# TG 20:5_40:9

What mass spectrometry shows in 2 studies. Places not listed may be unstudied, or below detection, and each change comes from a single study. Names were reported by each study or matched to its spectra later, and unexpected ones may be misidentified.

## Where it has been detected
liver (Mus musculus) [1 study]
liver tumor (Mus musculus) [1 study]

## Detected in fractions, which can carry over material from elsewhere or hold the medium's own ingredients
SH-SY5Y cells, endolysosomes (Homo sapiens) [1 study]

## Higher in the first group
high fat diet vs control diet, both PBS injected [liver of adult male C57BL/6N mice]: 3.6× (n=4)